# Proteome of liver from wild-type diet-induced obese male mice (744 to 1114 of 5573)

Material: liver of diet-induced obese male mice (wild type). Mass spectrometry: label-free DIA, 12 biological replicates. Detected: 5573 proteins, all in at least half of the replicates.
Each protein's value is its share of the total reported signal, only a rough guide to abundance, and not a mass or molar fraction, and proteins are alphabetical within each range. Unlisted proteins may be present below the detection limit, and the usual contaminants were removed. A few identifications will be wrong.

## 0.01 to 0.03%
Alanine--tRNA ligase, cytoplasmic (Aars1) [Q8BGQ7]; Alanyl-tRNA editing protein Aarsd1 (Aarsd1) [Q3THG9]; Alpha-aminoadipic semialdehyde synthase, mitochondrial (Aass) [Q99K67]; ATP-binding cassette sub-family C member 6 (Abcc6) [Q9R1S7]; sn-1-specific diacylglycerol lipase ABHD11 (Abhd11) [Q8K4F5]; Acetyl-CoA carboxylase 1 (Acaca) [Q5SWU9]; Acyl-CoA-binding domain-containing protein 5 (Acbd5) [Q5XG73]; Acyl-coenzyme A thioesterase 13 (Acot13) [Q9CQR4]; Acyl-coenzyme A thioesterase 2, mitochondrial (Acot2) [Q9QYR9]; Acyl-coenzyme A thioesterase 3 (Acot3) [Q9QYR7]; Peroxisomal succinyl-coenzyme A thioesterase (Acot4) [Q8BWN8]; Hydroxyacid-oxoacid transhydrogenase, mitochondrial (Adhfe1) [Q8R0N6]; Guanidino acid hydrolase, mitochondrial (Agmat) [A2AS89]; Alanine--glyoxylate aminotransferase (Agxt) [O35423]; Aminoacyl tRNA synthase complex-interacting multifunctional protein 2 (Aimp2) [Q8R010]; Adenylate kinase 4, mitochondrial (Ak4) [Q9WUR9]; Aldo-keto reductase family 1 member D1 (Akr1d1) [Q8VCX1]; Aldehyde dehydrogenase family 16 member A1 (Aldh16a1) [Q571I9]; Succinate-semialdehyde dehydrogenase, mitochondrial (Aldh5a1) [Q8BWF0]; Alpha-methylacyl-CoA racemase (Amacr) [O09174]; Probable imidazolonepropionase (Amdhd1) [Q9DBA8]; AP-2 complex subunit alpha-1 (Ap2a1) [P17426]; AP-2 complex subunit alpha-2 (Ap2a2) [P17427]; Acylamino-acid-releasing enzyme (Apeh) [Q8R146]; Apolipoprotein C-IV (Apoc4) [Q61268]; Rho GDP-dissociation inhibitor 2 (Arhgdib) [Q61599].
ADP-ribosylation factor-like protein 6-interacting protein 1 (Arl6ip1) [Q9JKW0]; Actin-related protein 2/3 complex subunit 2 (Arpc2) [Q9CVB6]; Actin-related protein 2/3 complex subunit 3 (Arpc3) [Q9JM76]; Actin-related protein 2/3 complex subunit 5 (Arpc5) [Q9CPW4]; Arylsulfatase A (Arsa) [P50428]; Arsenite methyltransferase (As3mt) [Q91WU5]; Asialoglycoprotein receptor 1 (Asgr1) [P34927]; ATPase family AAA domain-containing protein 3A (Atad3a) [Q925I1]; V-type proton ATPase catalytic subunit A (Atp6v1a) [P50516]; BAG family molecular chaperone regulator 3 (Bag3) [Q9JLV1]; Barrier-to-autointegration factor (Banf1) [O54962]; B-cell receptor-associated protein 31 (Bcap31) [Q61335]; Isoform of P50136, 2-oxoisovalerate dehydrogenase subunit alpha (Bckdha) [Q3U3J1]; 2-oxoisovalerate dehydrogenase subunit beta, mitochondrial (Bckdhb) [Q6P3A8]; BolA-like protein 1 (Bola1) [Q9D8S9]; Transcription factor BTF3 homolog 4 (Btf3l4) [Q9CQH7]; Isoform of O35658, Complement component 1 Q subcomponent-binding protein, mitochondrial (C1qbp) [Q8R5L1]; Complement C3 (C3) [P01027]; Carbonic anhydrase 5A, mitochondrial (Ca5a) [P23589]; Calpain small subunit 1 (Capns1) [O88456]; F-actin-capping protein subunit alpha-2 (Capza2) [P47754]; 3-oxoacyl-[acyl-carrier-protein] reductase (Cbr4) [Q91VT4]; Copper chaperone for superoxide dismutase (Ccs) [Q9WU84]; T-complex protein 1 subunit zeta (Cct6a) [P80317]; T-complex protein 1 subunit theta (Cct8) [P42932]; Cofilin-2 (Cfl2) [P45591].
Creatine kinase M-type (Ckm) [P07310]; Chloride channel CLIC-like protein 1 (Clcc1) [Q99LI2]; ATP-dependent clpX-like chaperone, mitochondrial (Clpx) [Q9JHS4]; Isoform of O08585, Clathrin light chain (Clta) [B1AWE0]; Isoform of Q5SW19, Clustered mitochondria protein homolog (Cluh) [A0A0R4J140]; Isoform of Q99KK2, CMP-N-acetylneuraminic acid synthase (Cmas) [A0A0R4J0B4]; Cytosolic non-specific dipeptidase (Cndp2) [Q9D1A2]; Collagen alpha-1(I) chain (Col1a1) [P11087]; Collagen alpha-2(I) chain (Col1a2) [Q01149]; Collagen alpha-1(VI) chain (Col6a1) [Q04857]; Coatomer subunit beta (Copb1) [Q9JIF7]; Coatomer subunit beta' (Copb2) [O55029]; Atypical kinase COQ8A, mitochondrial (Coq8a) [Q60936]; Protein CREG1 (Creg1) [O88668]; Cysteine-rich protein 1 (Crip1) [P63254]; Exportin-2 (Cse1l) [Q9ERK4]; Catenin delta-1 (Ctnnd1) [P30999]; Src substrate cortactin (Cttn) [Q60598]; Cytochrome c1, heme protein, mitochondrial (Cyc1) [Q9D0M3]; Cytochrome P450 1A2 (Cyp1a2) [P00186]; Cytochrome P450 2C40 (Cyp2c40) [P56657]; Cytochrome P450, family 2, subfamily c, polypeptide 67 (Cyp2c67) [Q569X9]; Cytochrome P450 2D9 (Cyp2d9) [P11714]; Cytochrome P450 3A11 (Cyp3a11) [Q64459]; Cytochrome P450 4A10 (Cyp4a10) [O88833]; Cytochrome P450 4A12A (Cyp4a12a) [Q91WL5].
Cytochrome P450 4A12B (Cyp4a12b) [A2A974]; Isoform of Q99N18, Cyp4f15 protein (Cyp4f15) [Q8VCA4]; Lanosterol 14-alpha demethylase (Cyp51a1) [Q8K0C4]; ATP-dependent RNA helicase DDX1 (Ddx1) [Q91VR5]; Derlin-1 (Derl1) [Q99J56]; 2-oxoadipate dehydrogenase complex component E1 (Dhtkd1) [A2ATU0]; ATP-dependent RNA helicase A (Dhx9) [O70133]; Dipeptidyl peptidase 4 (Dpp4) [P28843]; Dihydropyrimidine dehydrogenase [NADP(+)] (Dpyd) [Q8CHR6]; Dihydropyrimidinase (Dpys) [Q9EQF5]; Destrin (Dstn) [Q9R0P5]; Dual specificity protein phosphatase 3 (Dusp3) [Q9D7X3]; Ethylmalonyl-CoA decarboxylase (Echdc1) [Q9D9V3]; Enoyl-CoA hydratase domain-containing protein 2, mitochondrial (Echdc2) [Q3TLP5]; Elongation factor 1-alpha 2 (Eef1a2) [P62631]; Eukaryotic translation elongation factor 1 epsilon-1 (Eef1e1) [Q9D1M4]; Selenocysteine-specific elongation factor (Eefsec) [Q9JHW4]; EH domain-containing protein 1 (Ehd1) [Q9WVK4]; Eukaryotic translation initiation factor 2 subunit 1 (Eif2s1) [Q6ZWX6]; Eukaryotic translation initiation factor 2 subunit 3, X-linked (Eif2s3x) [Q9Z0N1]; Eukaryotic translation initiation factor 3 subunit B (Eif3b) [Q8JZQ9]; Eukaryotic translation initiation factor 3 subunit E (Eif3e) [P60229]; Eukaryotic translation initiation factor 3 subunit L (Eif3l) [Q8QZY1]; Eukaryotic translation initiation factor 4E (Eif4e) [P63073]; ELAV-like protein 1 (Elavl1) [P70372]; Elongin-C (Eloc) [P83940].
Very long chain fatty acid elongase 5 (Elovl5) [Q8BHI7]; Endonuclease G, mitochondrial (Endog) [O08600]; Endoplasmic reticulum-Golgi intermediate compartment protein 3 (Ergic3) [Q9CQE7]; Endoplasmic reticulum resident protein 44 (Erp44) [Q9D1Q6]; Prothrombin (F2) [P19221]; Fatty acid-binding protein 5 (Fabp5) [Q05816]; Oxaloacetate tautomerase Fahd2a, mitochondrial (Fahd2a) [Q3TC72]; Constitutive coactivator of PPAR-gamma-like protein 1 (FAM120A) [Q6A0A9]; Phenylalanine--tRNA ligase beta subunit (Farsb) [Q9WUA2]; Ubiquitin-like FUBI-ribosomal protein eS30 fusion protein (Fau) [P62862]; rRNA 2'-O-methyltransferase fibrillarin (Fbl) [P35550]; Low affinity immunoglobulin gamma Fc region receptor II (Fcgr2) [P08101]; Farnesyl pyrophosphate synthase (Fdps) [Q920E5]; Fermitin family homolog 2 (Fermt2) [Q8CIB5]; Fibrinogen gamma chain (Fgg) [Q8VCM7]; Peptidyl-prolyl cis-trans isomerase FKBP3 (Fkbp3) [Q62446]; Filamin-B (Flnb) [Q80X90]; RNA-binding protein FUS (Fus) [P56959]; Galactose-1-phosphate uridylyltransferase (Galt) [Q03249]; Trifunctional purine biosynthetic protein adenosine-3 (Gart) [Q64737]; Lysosomal acid glucosylceramidase (Gba1) [P17439]; FAD-linked sulfhydryl oxidase ALR (Gfer) [P56213]; Glutamine--fructose-6-phosphate aminotransferase [isomerizing] 1 (Gfpt1) [P47856]; Vitamin K-dependent gamma-carboxylase (Ggcx) [Q9QYC7]; GTPase IMAP family member 4 (Gimap4) [Q99JY3]; Gap junction beta-1 protein (Gjb1) [P28230].
Glycerol kinase (Gk) [Q64516]; Glyoxalase domain-containing protein 4 (Glod4) [Q9CPV4]; Glutaminase liver isoform, mitochondrial (Gls2) [Q571F8]; Isoform of Q8QZY2, Glycerate kinase (Glyctk) [A0A0R4J1H2]; Predicted gene 4756 (Gm4756) [A0A140LIS8]; Guanine nucleotide-binding protein G(I)/G(S)/G(T) subunit beta-2 (Gnb2) [P62880]; Bifunctional UDP-N-acetylglucosamine 2-epimerase/N-acetylmannosamine kinase (Gne) [Q91WG8]; Glycerol-3-phosphate dehydrogenase, mitochondrial (Gpd2) [Q64521]; Eukaryotic peptide chain release factor GTP-binding subunit ERF3A (Gspt1) [Q8R050]; Eukaryotic peptide chain release factor GTP-binding subunit ERF3B (Gspt2) [Q149F3]; Glutathione reductase, mitochondrial (Gsr) [P47791]; Glutathione S-transferase Mu 4 (Gstm4) [Q8R5I6]; H-2 class I histocompatibility antigen, Q10 alpha chain (H2-Q10) [P01898]; 2-hydroxyacyl-CoA lyase 1 (Hacl1) [Q9QXE0]; Hemoglobin subunit beta-2 (Hbb-b2) [P02089]; Porphobilinogen deaminase (Hmbs) [P22907]; High mobility group protein B2 (Hmgb2) [P30681]; Hydroxymethylglutaryl-CoA synthase, cytoplasmic (Hmgcs1) [Q8JZK9]; Heterogeneous nuclear ribonucleoprotein A1 (Hnrnpa1) [P49312]; Heterogeneous nuclear ribonucleoprotein F (Hnrnpf) [Q9Z2X1]; Heterogeneous nuclear ribonucleoprotein H (Hnrnph1) [O35737]; Heterogeneous nuclear ribonucleoprotein K (Hnrnpk) [P61979]; Heterogeneous nuclear ribonucleoprotein R (Hnrnpr) [Q8VHM5]; Heterogeneous nuclear ribonucleoprotein U-like protein 2 (Hnrnpul2) [Q00PI9]; Haptoglobin (Hp) [Q61646]; 15-hydroxyprostaglandin dehydrogenase [NAD(+)] (Hpgd) [Q8VCC1].
Histidine-rich glycoprotein (Hrg) [Q9ESB3]; 3 beta-hydroxysteroid dehydrogenase/Delta 5-->4-isomerase type 3 (Hsd3b3) [P26150]; 3 beta-hydroxysteroid dehydrogenase type 7 (Hsd3b7) [Q9EQC1]; Heat shock 70 kDa protein 1B (Hspa1b/Hspa1a) [P17879]; Heat shock protein beta-8 (Hspb8) [Q9JK92]; Isoform of Q05793, Basement membrane-specific heparan sulfate proteoglycan core protein (Hspg2) [B1B0C7]; Isoform of Q9JHR7, Insulin-degrading enzyme (Ide) [F6RPJ9]; Isopentenyl-diphosphate Delta-isomerase 1 (Idi1) [P58044]; Probable gluconokinase (Idnk) [Q8R0J8]; IRG-type G domain-containing protein (Ifi47) [Q61635]; Isoform of A0A0A6YXW6, Immunoglobulin heavy constant alpha (Igha) [A0A075B6A3]; Isoform of P01867, Immunoglobulin heavy constant gamma 2B (Ighg2b) [A0A075B5P3]; Immunoglobulin heavy constant mu (Ighm) [P01872]; Scaffold protein ILK (Ilk) [O55222]; MICOS complex subunit Mic60 (Immt) [Q8CAQ8]; Inositol monophosphatase 1 (Impa1) [O55023]; Ubiquitin-like protein ISG15 (Isg15) [Q64339]; Inosine triphosphate pyrophosphatase (Itpa) [Q9D892]; Iodotyrosine deiodinase 1 (Iyd) [Q9DCX8]; Immunoglobulin J chain (Jchain) [P01592]; Alpha-ketoglutarate dehydrogenase component 4 (Kgd4) [Q9CQX8]; Kynurenine 3-monooxygenase (Kmo) [Q91WN4]; GTPase KRas (Kras) [P32883]; Kynurenine--oxoglutarate transaminase 1 (Kyat1) [Q8BTY1]; LIM and SH3 domain protein 1 (Lasp1) [Q61792]; Galectin-1 (Lgals1) [P16045].
Galectin-9 (Lgals9) [O08573]; Legumain (Lgmn) [O89017]; LIM domain and actin-binding protein 1 (Lima1) [Q9ERG0]; Lysosomal acid lipase/cholesteryl ester hydrolase (Lipa) [Q9Z0M5]; Vesicular integral-membrane protein VIP36 (Lman2) [Q9DBH5]; Lon protease homolog, mitochondrial (Lonp1) [Q8CGK3]; Prolow-density lipoprotein receptor-related protein 1 (Lrp1) [Q91ZX7]; Lumican (Lum) [P51885]; Acyl-protein thioesterase 2 (Lypla2) [Q9WTL7]; Lysophospholipase-like protein 1 (Lyplal1) [Q3UFF7]; ADP-ribose glycohydrolase MACROD1 (Macrod1) [Q922B1]; Mannosyl-oligosaccharide 1,2-alpha-mannosidase IA (Man1a1) [P45700]; Dual specificity mitogen-activated protein kinase kinase 2 (Map2k2) [Q63932]; Methionine--tRNA ligase, cytoplasmic (Mars1) [Q68FL6]; Matrin-3 (Matr3) [Q8K310]; Muscleblind-like protein 1 (Mbnl1) [Q9JKP5]; Methylmalonyl-CoA epimerase, mitochondrial (Mcee) [Q9D1I5]; NADP-dependent malic enzyme (Me1) [P06801]; Protein MEMO1 (Memo1) [Q91VH6]; Protein C19orf12 homolog (MGI:1919494) [Q8WUR0]; Corrinoid adenosyltransferase MMAB (Mmab) [Q9D273]; Mitochondrial pyruvate carrier 1 (Mpc1) [P63030]; Mitochondrial inner membrane protein Mpv17 (Mpv17) [P19258]; Large ribosomal subunit protein uL10m (Mrpl10) [Q3TBW2]; Large ribosomal subunit protein bL28m (Mrpl28) [Q9D1B9]; Large ribosomal subunit protein mL37 (Mrpl37) [Q921S7].
Large ribosomal subunit protein mL46 (Mrpl46) [Q9EQI8]; Small ribosomal subunit protein mS35 (Mrps35) [Q8BJZ4]; Methionine-R-sulfoxide reductase B1 (Msrb1) [Q9JLC3]; Myotrophin (Mtpn) [P62774]; Major vault protein (Mvp) [Q9EQK5]; Isoform of Q61879, Myosin-10 (Myh10) [Q5SV64]; Myosin regulatory light chain 12B (Myl12b) [Q3THE2]; Isoform of Q64331, Unconventional myosin-6 (Myo6) [E9Q174]; Nicotinamide phosphoribosyltransferase (Nampt) [Q99KQ4]; N-acetyltransferase 8F1 (Nat8f1) [Q9JIZ0]; ATP-dependent (S)-NAD(P)H-hydrate dehydratase (Naxd) [Q9CZ42]; NADH dehydrogenase [ubiquinone] 1 alpha subcomplex subunit 2 (Ndufa2) [Q9CQ75]; NADH dehydrogenase [ubiquinone] 1 beta subcomplex subunit 1 (Ndufb1) [P0DN34]; NADH dehydrogenase [ubiquinone] 1 beta subcomplex subunit 11, mitochondrial (Ndufb11) [O09111]; NADH dehydrogenase [ubiquinone] 1 beta subcomplex subunit 2, mitochondrial (Ndufb2) [Q9CPU2]; NADH dehydrogenase [ubiquinone] 1 beta subcomplex subunit 4 (Ndufb4) [Q9CQC7]; NADH dehydrogenase [ubiquinone] 1 beta subcomplex subunit 7 (Ndufb7) [Q9CR61]; NADH dehydrogenase [ubiquinone] 1 subunit C2 (Ndufc2) [Q9CQ54]; NADH dehydrogenase [ubiquinone] iron-sulfur protein 3, mitochondrial (Ndufs3) [Q9DCT2]; NADH dehydrogenase [ubiquinone] iron-sulfur protein 4, mitochondrial (Ndufs4) [Q9CXZ1]; NADH dehydrogenase [ubiquinone] iron-sulfur protein 8, mitochondrial (Ndufs8) [Q8K3J1]; Na(+)/H(+) exchange regulatory cofactor NHE-RF1 (Nherf1) [P70441]; Probable aminopeptidase NPEPL1 (Npepl1) [Q6NSR8]; Nuclear protein localization protein 4 homolog (Nploc4) [P60670]; Nucleophosmin (Npm1) [Q61937]; 5'(3')-deoxyribonucleotidase, cytosolic type (Nt5c) [Q9JM14].
2-oxoglutarate dehydrogenase complex component E1 (Ogdh) [Q60597]; Obg-like ATPase 1 (Ola1) [Q9CZ30]; Dynamin-like GTPase OPA1, mitochondrial (Opa1) [P58281]; Mitochondrial inner membrane protein OXA1L (Oxa1l) [Q8BGA9]; Protein kinase C and casein kinase II substrate protein 3 (Pacsin3) [Q99JB8]; Platelet-activating factor acetylhydrolase IB subunit beta (Pafah1b1) [P63005]; Platelet-activating factor acetylhydrolase 2, cytoplasmic (Pafah2) [Q8VDG7]; Phosphoenolpyruvate carboxykinase [GTP], mitochondrial (Pck2) [Q8BH04]; PEST proteolytic signal-containing nuclear protein (Pcnp) [Q6P8I4]; Isoform of P53808, START domain-containing protein (Pctp) [Q5SV41]; Prenylcysteine oxidase 1 (Pcyox1) [Q9CQF9]; Pyruvate dehydrogenase E1 component subunit beta, mitochondrial (Pdhb) [Q9D051]; Protein disulfide-isomerase A5 (Pdia5) [Q921X9]; Peroxisomal trans-2-enoyl-CoA reductase (Pecr) [Q99MZ7]; PHD finger-like domain-containing protein 5A (Phf5a) [P83870]; Polymeric immunoglobulin receptor (Pigr) [O70570]; Plastin-3 (Pls3) [Q99K51]; N-fatty-acyl-amino acid synthase/hydrolase PM20D1 (Pm20d1) [Q8C165]; Phosphomannomutase 1 (Pmm1) [O35621]; Serum paraoxonase/lactonase 3 (Pon3) [Q62087]; Peptidyl-prolyl cis-trans isomerase D (Ppid) [Q9CR16]; Protein phosphatase 1A (Ppm1a) [P49443]; Thioredoxin-dependent peroxide reductase, mitochondrial (Prdx3) [P20108]; Peroxiredoxin-4 (Prdx4) [O08807]; Prolyl endopeptidase (Prep) [Q9QUR6]; Glucosidase 2 subunit beta (Prkcsh) [O08795].
Hydroxyproline dehydrogenase (Prodh2) [Q8VCZ9]; Prosaposin (Psap) [Q61207]; Proteasome subunit alpha type-3 (Psma3) [O70435]; Proteasome subunit alpha type-6 (Psma6) [Q9QUM9]; Proteasome subunit alpha type-7 (Psma7) [Q9Z2U0]; 26S proteasome regulatory subunit 6A (Psmc3) [O88685]; 26S proteasome non-ATPase regulatory subunit 11 (Psmd11) [Q8BG32]; 26S proteasome non-ATPase regulatory subunit 14 (Psmd14) [O35593]; 26S proteasome non-ATPase regulatory subunit 2 (Psmd2) [Q8VDM4]; 26S proteasome non-ATPase regulatory subunit 4 (Psmd4) [O35226]; 26S proteasome non-ATPase regulatory subunit 8 (Psmd8) [Q9CX56]; Proteasome activator complex subunit 1 (Psme1) [P97371]; Polypyrimidine tract-binding protein 1 (Ptbp1) [P17225]; Serine/threonine-protein phosphatase 2A activator (Ptpa) [P58389]; 6-pyruvoyl tetrahydrobiopterin synthase (Pts) [Q9R1Z7]; Peroxisomal membrane protein 4 (Pxmp4) [Q9JJW0]; Glutamine--tRNA ligase (Qars1) [Q8BML9]; Ras-related protein Rab-10 (Rab10) [P61027]; Ras-related protein Rab-11B (Rab11b) [P46638]; Ras-related protein Rab-14 (Rab14) [Q91V41]; Ras-related protein Rab-21 (Rab21) [P35282]; Ran-specific GTPase-activating protein (Ranbp1) [P34022]; Ras-related protein Rap-1A (Rap1a) [P62835]; Arginine--tRNA ligase, cytoplasmic (Rars1) [Q9D0I9]; RNA-binding protein 14 (Rbm14) [Q8C2Q3]; Protein RER1 (Rer1) [Q9CQU3].
Ribonuclease inhibitor (Rnh1) [Q91VI7]; Aminopeptidase B (Rnpep) [Q8VCT3]; Large ribosomal subunit protein eL30 (Rpl30) [P62889]; Large ribosomal subunit protein eL33 (Rpl35a) [O55142]; Large ribosomal subunit protein eL37 (Rpl37) [Q9D823]; Large ribosomal subunit protein eL38 (Rpl38) [Q9JJI8]; Large ribosomal subunit protein uL4 (Rpl4) [Q9D8E6]; Small ribosomal subunit protein uS5 (Rps2) [P25444]; Small ribosomal subunit protein eS27 (Rps27) [Q6ZWU9]; Small ribosomal subunit protein eS27-like (Rps27l) [Q6ZWY3]; Small ribosomal subunit protein eS28 (Rps28) [P62858]; Reticulon-3 (Rtn3) [Q9ES97]; Phosphatidylinositol-3-phosphatase SAC1 (Sacm1l) [Q9EP69]; Lysosome membrane protein 2 (Scarb2) [O35114]; Succinate dehydrogenase cytochrome b560 subunit, mitochondrial (Sdhc) [Q9CZB0]; Translocation protein SEC63 homolog (Sec63) [Q8VHE0]; Ethanolaminephosphotransferase 1 (Selenoi) [Q80TA1]; Protein adenylyltransferase SelO, mitochondrial (Selenoo) [Q9DBC0]; Thioredoxin reductase-like selenoprotein T (Selenot) [P62342]; Selenide, water dikinase 1 (Sephs1) [Q8BH69]; Septin-2 (Septin2) [P42208]; Alpha-1-antitrypsin 1-2 (Serpina1b) [P22599]; Isoform of Q00896, SERPIN domain-containing protein (Serpina1c) [A0A0R4J0X5]; Antithrombin-III (Serpinc1) [P32261]; Plasma protease C1 inhibitor (Serping1) [P97290]; Splicing factor, proline- and glutamine-rich (Sfpq) [Q8VIJ6].
Sideroflexin-1 (Sfxn1) [Q99JR1]; Hepatic sodium/bile acid cotransporter (Slc10a1) [O08705]; Band 3 anion transport protein (Slc4a1) [P04919]; Solute carrier organic anion transporter family member 1B2 (Slco1b2) [Q9JJL3]; SRA stem-loop-interacting RNA-binding protein, mitochondrial (Slirp) [Q9D8T7]; U2 small nuclear ribonucleoprotein A' (Snrpa1) [P57784]; Small nuclear ribonucleoprotein G (Snrpg) [P62309]; NHP2-like protein 1 (Snu13) [Q9D0T1]; Isoform of Q9WV80, Sorting nexin-1 (Snx1) [Q6NZD2]; Isoform of O70493, PX domain-containing protein (Snx12) [Q3TGS7]; Sorting nexin-2 (Snx2) [Q9CWK8]; Sorting nexin-3 (Snx3) [O70492]; Sorting nexin-5 (Snx5) [Q9D8U8]; Signal peptidase complex subunit 2 (Spcs2) [Q9CYN2]; Serine/arginine-rich splicing factor 7 (Srsf7) [Q8BL97]; Translocon-associated protein subunit delta (Ssr4) [Q62186]; START domain-containing protein 10 (Stard10) [Q9JMD3]; Dolichyl-diphosphooligosaccharide--protein glycosyltransferase subunit STT3A (Stt3a) [P46978]; Translational activator of cytochrome c oxidase 1 (Taco1) [Q8K0Z7]; Tapasin (Tapbp) [Q9R233]; Tubulin-specific chaperone cofactor E-like protein (Tbcel) [Q8C5W3]; Transducin beta-like protein 2 (Tbl2) [Q9R099]; T-complex protein 1 subunit alpha (Tcp1) [P11983]; Thyroid hormone receptor-associated protein 3 (Thrap3) [Q569Z6]; Mitochondrial import inner membrane translocase subunit Tim10 (Timm10) [P62073]; Mitochondrial import inner membrane translocase subunit Tim8 A (Timm8a1) [Q9WVA2].
Talin-1 (Tln1) [P26039]; Transmembrane 9 superfamily member 3 (Tm9sf3) [Q9ET30]; Translation machinery-associated protein 7 (Tma7) [Q8K003]; Transmembrane emp24 domain-containing protein 10 (Tmed10) [Q9D1D4]; Transmembrane emp24 domain-containing protein 9 (Tmed9) [Q99KF1]; Transmembrane protein 11, mitochondrial (Tmem11) [Q8BK08]; Transmembrane protein 135 (Tmem135) [Q9CYV5]; Tropomodulin-3 (Tmod3) [Q9JHJ0]; Toll-interacting protein (Tollip) [Q9QZ06]; Tropomyosin alpha-1 chain (Tpm1) [P58771]; Thiopurine S-methyltransferase (Tpmt) [O55060]; Multifunctional methyltransferase subunit TRM112-like protein (Trmt112) [Q9DCG9]; Translocator protein (Tspo) [P50637]; Tubulin alpha-8 chain (Tuba8) [Q9JJZ2]; Elongation factor Tu, mitochondrial (Tufm) [Q8BFR5]; Thioredoxin domain-containing protein 12 (Txndc12) [Q9CQU0]; Isoform of Q9JLT4, Thioredoxin-disulfide reductase (Txnrd2) [J3QMN4]; Ubiquitin-like modifier-activating enzyme 1 (Uba1) [Q02053]; Ubiquitin-like modifier-activating enzyme 5 (Uba5) [Q8VE47]; Ubiquitin-conjugating enzyme E2 G1 (Ube2g1) [P62254]; UDP-glucuronosyltransferase 1A1 (Ugt1a1) [Q63886]; UDP-glucuronosyltransferase (Ugt2b1) [Q8R084]; Beta-ureidopropionase (Upb1) [Q8VC97]; 2-oxo-4-hydroxy-4-carboxy-5-ureidoimidazoline decarboxylase (Urad) [Q283N4]; Ubiquitin carboxyl-terminal hydrolase 10 (Usp10) [P52479]; Non-selective voltage-gated ion channel VDAC2 (Vdac2) [Q60930].
Non-selective voltage-gated ion channel VDAC3 (Vdac3) [Q60931]; Vacuolar protein-sorting-associated protein 25 (Vps25) [Q9CQ80]; Tryptophan--tRNA ligase, cytoplasmic (Wars1) [P32921]; Xanthine dehydrogenase/oxidase (Xdh) [Q00519]; Protein YIPF5 (Yipf5) [Q9EQQ2]; 14-3-3 protein beta/alpha (Ywhab) [Q9CQV8]; 14-3-3 protein gamma (Ywhag) [P61982].